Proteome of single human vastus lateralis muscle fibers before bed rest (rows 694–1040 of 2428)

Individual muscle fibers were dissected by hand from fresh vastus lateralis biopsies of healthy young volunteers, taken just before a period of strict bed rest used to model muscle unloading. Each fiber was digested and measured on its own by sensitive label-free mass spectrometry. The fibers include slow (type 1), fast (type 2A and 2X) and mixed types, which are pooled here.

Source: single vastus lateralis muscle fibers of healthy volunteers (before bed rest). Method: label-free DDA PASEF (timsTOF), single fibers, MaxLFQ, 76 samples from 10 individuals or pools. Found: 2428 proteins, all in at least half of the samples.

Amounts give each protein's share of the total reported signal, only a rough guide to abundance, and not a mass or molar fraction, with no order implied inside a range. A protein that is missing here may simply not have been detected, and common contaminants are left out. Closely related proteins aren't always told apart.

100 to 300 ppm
* ACAP2 (Arf-GAP with coiled-coil, ANK repeat and PH domain-containing protein 2)
* ACOT9 (Acyl-coenzyme A thioesterase 9, mitochondrial)
* ADH5 (Alcohol dehydrogenase class-3)
* ADPRHL1 (ADP-ribosylhydrolase like 1)
* AHCTF1 (Protein ELYS)
* ALDH2 (Aldehyde dehydrogenase, mitochondrial)
* ALDH9A1 (4-trimethylaminobutyraldehyde dehydrogenase)
* ANK3 (Ankyrin-3)
* ANXA5 (Annexin A5)
* AOX1 (Aldehyde oxidase)
* APOO (MICOS complex subunit MIC26)
* ARG1 (Arginase-1)
* AZGP1 (Zinc-alpha-2-glycoprotein)
* B2M (Beta-2-microglobulin)
* CAVIN4 (Caveolae-associated protein 4)
* CCT8 (T-complex protein 1 subunit theta)
* CES2 (Cocaine esterase)
* CLTC (Clathrin heavy chain 1)
* COQ7 (NADPH-dependent 3-demethoxyubiquinone 3-hydroxylase, mitochondrial)
* CP (Ceruloplasmin)
* CSE1L (Exportin-2)
* CTTNBP2NL (CTTNBP2 N-terminal-like protein)
* DCTN1 (Dynactin subunit 1)
* DCTN2 (Dynactin subunit 2)
* DDX17 (Probable ATP-dependent RNA helicase DDX17)
* DLG1 (Disks large homolog 1)
* DYNC1I2 (Cytoplasmic dynein 1 intermediate chain 2)
* ECPAS (Proteasome adapter and scaffold protein ECM29)
* EEF1B2 (Elongation factor 1-beta)
* EIF3C/EIF3CL (Eukaryotic translation initiation factor 3 subunit C)
* EIF3I (Eukaryotic translation initiation factor 3 subunit I)
* EIF4G1 (Eukaryotic translation initiation factor 4 gamma 1)
* ENDOD1 (Endonuclease domain-containing 1 protein)
* EPB41L5 (Band 4.1-like protein 5)
* EPRS1 (Bifunctional glutamate/proline--tRNA ligase)
* FECH (Ferrochelatase, mitochondrial)
* FGB (Fibrinogen beta chain)
* FN1 (Fibronectin)
* FXR1 (RNA-binding protein FXR1)
* G3BP2 (Ras GTPase-activating protein-binding protein 2)
* GBE1 (1,4-alpha-glucan-branching enzyme)
* GCN1 (Stalled ribosome sensor GCN1)
* GOLGA4 (Golgin subfamily A member 4)
* GSTK1 (Glutathione S-transferase kappa 1)
* GSTO1 (Glutathione S-transferase omega-1)
* HINT2 (Adenosine 5'-monophosphoramidase HINT2)
* HMBS (Porphobilinogen deaminase)
* HMGB1/HMGB1P1 (High mobility group protein B1)
* HNRNPA1/HNRNPA1L3/HNRNPA1L2 (Heterogeneous nuclear ribonucleoprotein A1)
* HNRNPH3 (Heterogeneous nuclear ribonucleoprotein H3)
* HSD17B10 (3-hydroxyacyl-CoA dehydrogenase type-2)
* HSD17B8 ((3R)-3-hydroxyacyl-CoA dehydrogenase)
* IDH1 (Isocitrate dehydrogenase [NADP] cytoplasmic)
* IGF2BP3 (Insulin-like growth factor 2 mRNA-binding protein 3)
* IQGAP1 (Ras GTPase-activating-like protein IQGAP1)
* IQGAP3 (Ras GTPase-activating-like protein IQGAP3)
* IVD (Isovaleryl-CoA dehydrogenase, mitochondrial)
* KARS1 (Lysine--tRNA ligase)
* LARS1 (Leucine--tRNA ligase, cytoplasmic)
* LMOD2 (Leiomodin-2)
* LTBP1 (Latent-transforming growth factor beta-binding protein 1)
* MAPT (Microtubule-associated protein tau)
* MECR (Enoyl-[acyl-carrier-protein] reductase, mitochondrial)
* MTFR1 (Mitochondrial fission regulator 1)
* MTHFD1 (C-1-tetrahydrofolate synthase, cytoplasmic)
* MTX2 (Metaxin-2)
* NCL (Nucleolin)
* NCOR2 (Nuclear receptor corepressor 2)
* NDUFB1 (NADH dehydrogenase [ubiquinone] 1 beta subcomplex subunit 1)
* NDUFV2 (NADH dehydrogenase [ubiquinone] flavoprotein 2, mitochondrial)
* NEXN (Nexilin)
* NID2 (Nidogen-2)
* NLRX1 (NLR family member X1)
* PANK4 (4'-phosphopantetheine phosphatase)
* PDIA3 (Protein disulfide-isomerase A3)
* PGD (6-phosphogluconate dehydrogenase, decarboxylating)
* PGP (Glycerol-3-phosphate phosphatase)
* PHKA1 (Phosphorylase b kinase regulatory subunit alpha, skeletal muscle isoform)
* PPIA (Peptidyl-prolyl cis-trans isomerase A)
* PPP1CA (Serine/threonine-protein phosphatase PP1-alpha catalytic subunit)
* PPP1CB (Serine/threonine-protein phosphatase PP1-beta catalytic subunit)
* PPP1R12B (Protein phosphatase 1 regulatory subunit 12B)
* PRRC2C (Protein PRRC2C)
* PSMD1 (26S proteasome non-ATPase regulatory subunit 1)
* PSMD3 (26S proteasome non-ATPase regulatory subunit 3)
* RAB7A (Ras-related protein Rab-7a)
* RAI14 (Ankycorbin)
* RANBP2 (E3 SUMO-protein ligase RanBP2)
* RAP1GDS1 (Rap1 GTPase-GDP dissociation stimulator 1)
* RNF213 (E3 ubiquitin-protein ligase RNF213)
* RPL10A (Large ribosomal subunit protein uL1)
* RPL12 (Large ribosomal subunit protein uL11)
* RPL24 (Large ribosomal subunit protein eL24)
* RPL27 (Large ribosomal subunit protein eL27)
* RPL7A (Large ribosomal subunit protein eL8)
* RPN1 (Dolichyl-diphosphooligosaccharide--protein glycosyltransferase subunit 1)
* RPS2 (Small ribosomal subunit protein uS5)
* SCCPDH (Saccharopine dehydrogenase-like oxidoreductase)
* SERPINC1 (Antithrombin-III)
* SGCB (Beta-sarcoglycan)
* SGCD (Delta-sarcoglycan)
* SHC1 (SHC-transforming protein 1)
* SLC1A4 (Neutral amino acid transporter A)
* SLC2A1 (Solute carrier family 2, facilitated glucose transporter member 1)
* SLC4A1 (Band 3 anion transport protein)
* SLIRP (SRA stem-loop-interacting RNA-binding protein, mitochondrial)
* SNRNP200 (U5 small nuclear ribonucleoprotein 200 kDa helicase)
* SNX3 (Sorting nexin-3)
* STX12 (Syntaxin-12)
* SUCLG2 (Succinate--CoA ligase [GDP-forming] subunit beta, mitochondrial)
* TACC2 (Transforming acidic coiled-coil-containing protein 2)
* TECR (Very-long-chain enoyl-CoA reductase)
* TMTC3 (Protein O-mannosyl-transferase TMTC3)
* TNKS1BP1 (182 kDa tankyrase-1-binding protein)
* TST (Thiosulfate sulfurtransferase)
* TUBB2A (Tubulin beta-2A chain)
* TWF2 (Twinfilin-2)
* UBA6 (Ubiquitin-like modifier-activating enzyme 6)
* UBASH3B (Ubiquitin-associated and SH3 domain-containing protein B)
* UBE2L3 (Ubiquitin-conjugating enzyme E2 L3)
* UBE2N/UBE2NL (Ubiquitin-conjugating enzyme E2 N)
* UCHL3 (Ubiquitin carboxyl-terminal hydrolase isozyme L3)

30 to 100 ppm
* ABCF1 (ATP-binding cassette sub-family F member 1)
* ABLIM2 (Actin-binding LIM protein 2)
* ACAD9 (Complex I assembly factor ACAD9, mitochondrial)
* ACADSB (Short/branched chain specific acyl-CoA dehydrogenase, mitochondrial)
* ACLY (ATP-citrate synthase)
* ACSL3 (Fatty acid CoA ligase Acsl3)
* ADAR (Double-stranded RNA-specific adenosine deaminase)
* AGO2 (Protein argonaute-2)
* ALPK3 (Alpha-protein kinase 3)
* ANK1 (Ankyrin-1)
* AP2A1 (AP-2 complex subunit alpha-1)
* ARL8B (ADP-ribosylation factor-like protein 8B)
* ASCC3 (Activating signal cointegrator 1 complex subunit 3)
* BAG6 (Large proline-rich protein BAG6)
* BSG (Basigin)
* CAMK2D (Calcium/calmodulin-dependent protein kinase type II subunit delta)
* CAPN1 (Calpain-1 catalytic subunit)
* CAPNS1 (Calpain small subunit 1)
* CARM1 (Histone-arginine methyltransferase CARM1)
* CDC37 (Hsp90 co-chaperone Cdc37)
* CKB (Creatine kinase B-type)
* CLASP2 (CLIP-associating protein 2)
* CLIC1 (Chloride intracellular channel protein 1)
* CLIP1 (CAP-Gly domain-containing linker protein 1)
* CLIP2 (CAP-Gly domain-containing linker protein 2)
* CLUH (Clustered mitochondria protein homolog)
* CNDP2 (Cytosolic non-specific dipeptidase)
* COA6 (Cytochrome c oxidase assembly factor 6 homolog)
* COL14A1 (Collagen alpha-1(XIV) chain)
* COL6A3 (Collagen alpha-3(VI) chain)
* COLGALT1 (Procollagen galactosyltransferase 1)
* COPS3 (COP9 signalosome complex subunit 3)
* COPS4 (COP9 signalosome complex subunit 4)
* COQ10A (Coenzyme Q-binding protein COQ10 homolog A, mitochondrial)
* COQ3 (Ubiquinone biosynthesis O-methyltransferase, mitochondrial)
* COX17 (Cytochrome c oxidase copper chaperone)
* COX6C (Cytochrome c oxidase subunit 6C)
* COX7A2 (Cytochrome c oxidase subunit 7A2, mitochondrial)
* CPT2 (Carnitine O-palmitoyltransferase 2, mitochondrial)
* DCXR (L-xylulose reductase)
* DDR2 (Discoidin domain-containing receptor 2)
* DDX54 (ATP-dependent RNA helicase DDX54)
* DHRS7B (Dehydrogenase/reductase SDR family member 7B)
* DIABLO (Diablo IAP-binding mitochondrial protein)
* DIAPH1 (Protein diaphanous homolog 1)
* DNAJB4 (DnaJ homolog subfamily B member 4)
* DNM1L (Dynamin-1-like protein)
* DOCK7 (Dedicator of cytokinesis protein 7)
* EDC4 (Enhancer of mRNA-decapping protein 4)
* EIF3H (Eukaryotic translation initiation factor 3 subunit H)
* EIF3J (Eukaryotic translation initiation factor 3 subunit J)
* EIF5B (Eukaryotic translation initiation factor 5B)
* EPS8 (Epidermal growth factor receptor kinase substrate 8)
* ERBIN (Erbin)
* ERLIN2 (Erlin-2)
* FDPS (Farnesyl pyrophosphate synthase)
* FIS1 (Mitochondrial fission 1 protein)
* FSCN1 (Fascin)
* FYCO1 (FYVE and coiled-coil domain-containing protein 1)
* GARS1 (Glycine--tRNA ligase)
* GLOD4 (Glyoxalase domain-containing protein 4)
* GLRX5 (Glutaredoxin-related protein 5, mitochondrial)
* GLUD1/GLUD2 (Glutamate dehydrogenase 1, mitochondrial)
* GNL2 (Nucleolar GTP-binding protein 2)
* GPS1 (COP9 signalosome complex subunit 1)
* GPT (Alanine aminotransferase 1)
* H2AZ2/H2AZ1 (Histone H2A.V)
* HAUS1 (HAUS augmin-like complex subunit 1)
* HDHD5 (Haloacid dehalogenase-like hydrolase domain-containing 5)
* HECTD1 (E3 ubiquitin-protein ligase HECTD1)
* HNRNPA3 (Heterogeneous nuclear ribonucleoprotein A3)
* HNRNPC (Heterogeneous nuclear ribonucleoproteins C1/C2)
* HNRNPK (Heterogeneous nuclear ribonucleoprotein K)
* HNRNPL (Heterogeneous nuclear ribonucleoprotein L)
* HP1BP3 (Heterochromatin protein 1-binding protein 3)
* HSD17B4 (Peroxisomal multifunctional enzyme type 2)
* HSPA4 (Heat shock 70 kDa protein 4)
* HSPB3 (Heat shock protein beta-3)
* HSPE1 (10 kDa heat shock protein, mitochondrial)
* IDH3G (Isocitrate dehydrogenase [NAD] subunit gamma, mitochondrial)
* IDI2 (Isopentenyl-diphosphate delta-isomerase 2)
* IFT140 (Intraflagellar transport protein 140 homolog)
* IGHM (Immunoglobulin heavy constant mu)
* INPP5B (Type II inositol 1,4,5-trisphosphate 5-phosphatase)
* IPO7 (Importin-7)
* ITGAV (Integrin alpha-V)
* KDM3B (Lysine-specific demethylase 3B)
* KIF5B (Kinesin-1 heavy chain)
* KPNB1 (Importin subunit beta-1)
* KRAS (GTPase KRas)
* L2HGDH (L-2-hydroxyglutarate dehydrogenase, mitochondrial)
* LACTB2 (Endoribonuclease LACTB2)
* LEMD2 (LEM domain-containing protein 2)
* LIMCH1 (LIM and calponin homology domains-containing protein 1)
* LMO7 (LIM domain only protein 7)
* LONP1 (Lon protease homolog, mitochondrial)
* LRPAP1 (Alpha-2-macroglobulin receptor-associated protein)
* LRRC20 (Leucine-rich repeat-containing protein 20)
* LSS (Lanosterol synthase)
* LTA4H (Leukotriene A-4 hydrolase)
* MACROH2A1 (Core histone macro-H2A.1)
* MATR3 (Matrin-3)
* MCCC1 (Methylcrotonoyl-CoA carboxylase subunit alpha, mitochondrial)
* ME2 (NAD-dependent malic enzyme, mitochondrial)
* MECP2 (Methyl-CpG-binding protein 2)
* METTL26 (Methyltransferase-like 26)
* MGST3 (Glutathione S-transferase 3, mitochondrial)
* MIF (Macrophage migration inhibitory factor)
* MKI67 (Proliferation marker protein Ki-67)
* MMUT (Methylmalonyl-CoA mutase, mitochondrial)
* MRPL38 (Large ribosomal subunit protein mL38)
* MT-ND5 (NADH-ubiquinone oxidoreductase chain 5)
* MYH10 (Myosin-10)
* MYO5A (Unconventional myosin-Va)
* NAP1L4 (Nucleosome assembly protein 1-like 4)
* NAPA (Alpha-soluble NSF attachment protein)
* NDUFAF4 (NADH dehydrogenase [ubiquinone] 1 alpha subcomplex assembly factor 4)
* NDUFB4 (NADH dehydrogenase [ubiquinone] 1 beta subcomplex subunit 4)
* NDUFS5 (NADH dehydrogenase [ubiquinone] iron-sulfur protein 5)
* NES (Nestin)
* NFIC (Nuclear factor 1 C-type)
* NIBAN2 (Protein Niban 2)
* NOS1 (Nitric oxide synthase 1)
* NPM1 (Nucleophosmin)
* NSFL1C (NSFL1 cofactor p47)
* NUMA1 (Nuclear mitotic apparatus protein 1)
* NUP98 (Nuclear pore complex protein Nup98-Nup96)
* NUTF2 (Nuclear transport factor 2)
* OLA1 (Obg-like ATPase 1)
* OPLAH (5-oxoprolinase)
* OPTN (Optineurin)
* ORM2 (Alpha-1-acid glycoprotein 2)
* PABPC4 (Polyadenylate-binding protein 4)
* PAFAH1B1 (Platelet-activating factor acetylhydrolase IB subunit beta)
* PARP4 (Protein mono-ADP-ribosyltransferase PARP4)
* PCDHGA1 (Protocadherin gamma-A1)
* PCM1 (Pericentriolar material 1 protein)
* PDE4DIP (Myomegalin)
* PDIA6 (Protein disulfide-isomerase A6)
* PFKL (ATP-dependent 6-phosphofructokinase, liver type)
* PFKP (ATP-dependent 6-phosphofructokinase, platelet type)
* PFN2 (Profilin-2)
* PGM3 (Phosphoacetylglucosamine mutase)
* PGRMC2 (Membrane-associated progesterone receptor component 2)
* PITPNB (Phosphatidylinositol transfer protein beta isoform)
* PLAA (Phospholipase A-2-activating protein)
* PLIN3 (Perilipin-3)
* PLPBP (Pyridoxal phosphate homeostasis protein)
* PNP (Purine nucleoside phosphorylase)
* POFUT1 (GDP-fucose protein O-fucosyltransferase 1)
* POLR1A (DNA-directed RNA polymerase I subunit RPA1)
* PPP2R3A (Serine/threonine-protein phosphatase 2A regulatory subunit B'' subunit alpha)
* PRKCSH (Glucosidase 2 subunit beta)
* PSMA1 (Proteasome subunit alpha type-1)
* PSMA2 (Proteasome subunit alpha type-2)
* PSMB4 (Proteasome subunit beta type-4)
* PSMC6 (26S proteasome regulatory subunit 10B)
* PSMD11 (26S proteasome non-ATPase regulatory subunit 11)
* PSMD6 (26S proteasome non-ATPase regulatory subunit 6)
* PSMD7 (26S proteasome non-ATPase regulatory subunit 7)
* PSMD9 (26S proteasome non-ATPase regulatory subunit 9)
* PTGES2 (Prostaglandin E synthase 2)
* PTK2B (Protein-tyrosine kinase 2-beta)
* RAB21 (Ras-related protein Rab-21)
* RAB2A (Ras-related protein Rab-2A)
* RAB5B (Ras-related protein Rab-5B)
* RAB6A (Ras-related protein Rab-6A)
* RAD50 (DNA repair protein RAD50)
* RAE1 (mRNA export factor RAE1)
* RALA (Ras-related protein Ral-A)
* RAN (GTP-binding nuclear protein Ran)
* RBM12 (RNA-binding protein 12)
* RBM22 (Pre-mRNA-splicing factor RBM22)
* RPS15A (Small ribosomal subunit protein uS8)
* RPS17 (Small ribosomal subunit protein eS17)
* RPS20 (Small ribosomal subunit protein uS10)
* RPS23 (Small ribosomal subunit protein uS12)
* RPS3 (Small ribosomal subunit protein uS3)
* RPS4X/RPS4Y1 (Small ribosomal subunit protein eS4, X isoform)
* RPS9 (Small ribosomal subunit protein uS4)
* RPSA (Small ribosomal subunit protein uS2)
* RRP1 (Ribosomal RNA processing protein 1 homolog A)
* RUFY3 (Protein RUFY3)
* S100A4 (Protein S100-A4)
* SCP2 (Sterol carrier protein 2)
* SERPINA3 (Alpha-1-antichymotrypsin)
* SF3B3 (Splicing factor 3B subunit 3)
* SGCG (Gamma-sarcoglycan)
* SLC25A13 (Electrogenic aspartate/glutamate antiporter SLC25A13, mitochondrial)
* SLC9A7 (Sodium/hydrogen exchanger 7)
* SMARCA5 (SWI/SNF-related matrix-associated actin-dependent regulator of chromatin subfamily A member 5)
* SMC2 (Structural maintenance of chromosomes protein 2)
* SORBS1 (Sorbin and SH3 domain-containing protein 1)
* SRSF1 (Serine/arginine-rich splicing factor 1)
* STOML2 (Stomatin-like protein 2, mitochondrial)
* STXBP3 (Syntaxin-binding protein 3)
* SUMO2 (Small ubiquitin-related modifier 2)
* SUPT5H (Transcription elongation factor SPT5)
* SUPT6H (Transcription elongation factor SPT6)
* SYNCRIP (Heterogeneous nuclear ribonucleoprotein Q)
* TAGLN (Transgelin)
* TBCB (Tubulin-folding cofactor B)
* TCAP (Telethonin)
* TCP1 (T-complex protein 1 subunit alpha)
* THBS1 (Thrombospondin-1)
* THOC7 (THO complex subunit 7)
* TIMM44 (Mitochondrial import inner membrane translocase subunit TIM44)
* TLN2 (Talin-2)
* TNS1 (Tensin 1)
* TNXB (Tenascin-X)
* TRAP1 (Heat shock protein 75 kDa, mitochondrial)
* TRIM25 (E3 ubiquitin/ISG15 ligase TRIM25)
* TXNL4A (Thioredoxin-like protein 4A)
* TYMP (Thymidine phosphorylase)
* UACA (Uveal autoantigen with coiled-coil domains and ankyrin repeats)
* UBE3A (Ubiquitin-protein ligase E3A)
* UBR4 (E3 ubiquitin-protein ligase UBR4)
* UNC45B (Protein unc-45 homolog B)
* USO1 (General vesicular transport factor p115)
* UTP14A (U3 small nucleolar RNA-associated protein 14 homolog A)
* VIM (Vimentin)
* WBP2 (WW domain-binding protein 2)
* XRCC6 (X-ray repair cross-complementing protein 6)
* YWHAZ (14-3-3 protein zeta/delta)
* ZW10 (Centromere/kinetochore protein zw10 homolog)